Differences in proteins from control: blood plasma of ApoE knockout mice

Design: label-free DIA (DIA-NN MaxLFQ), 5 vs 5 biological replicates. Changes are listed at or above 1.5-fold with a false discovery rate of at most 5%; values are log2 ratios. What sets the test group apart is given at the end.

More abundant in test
P84751 (Ig heavy chain Mem5): +2.0, 2/2 agree; Erap1 (Endoplasmic reticulum aminopeptidase 1): +1.8, 5/5 agree; Hspg2 (Basement membrane-specific heparan sulfate proteoglycan core protein): +1.6, 5/5 agree; Ywhae (14-3-3 protein epsilon): +1.6, 5/5 agree; Kctd12 (BTB/POZ domain-containing protein KCTD12): +1.5, 4/4 agree; Ywhag (14-3-3 protein gamma): +1.4, 5/5 agree; Gda (Guanine deaminase): +1.2, 5/5 agree; Gpx3 (Glutathione peroxidase 3): +1.1, 5/5 agree; Ace (Angiotensin-converting enzyme): +1.0, 5/5 agree.
Pigr (Polymeric immunoglobulin receptor): +0.8, 5/5 agree; H6pd (GDH/6PGL endoplasmic bifunctional protein): +0.7, 5/5 agree.

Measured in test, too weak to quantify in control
Col18a1 (Collagen alpha-1(XVIII) chain): 4/5 replicates; Gpc4 (Glypican-4): 4/5 replicates; Gpc1 (Glypican-1): 4/5 replicates; Dpysl2 (Dihydropyrimidinase-related protein 2): 4/5 replicates; Sema3f (Semaphorin-3F): 4/5 replicates.

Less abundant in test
Tln1 (Talin-1): -2.0, 4/4 agree; Lifr (Leukemia inhibitory factor receptor): -0.7, 5/5 agree.

What differed: Stab1 knockout vs Stab1 wild type, both on ApoE knockout background. Stabilin-1 is a scavenger receptor on liver sinusoidal endothelial cells and some macrophages that clears a range of circulating molecules. Plasma from mice lacking both ApoE and Stabilin-1 was compared with plasma from ApoE knockout mice, an atherosclerosis-prone background. In this setting, loss of Stabilin-1 reduces atherosclerosis.

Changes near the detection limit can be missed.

Several proteins that rise without Stabilin-1 are extracellular matrix or proteoglycan components, including perlecan, collagen XVIII and glypicans 1 and 4. This fits the receptor's known role in clearing matrix-derived molecules. Intracellular proteins such as 14-3-3 isoforms and KCTD12 also increase, which suggests reduced removal of material released from cells.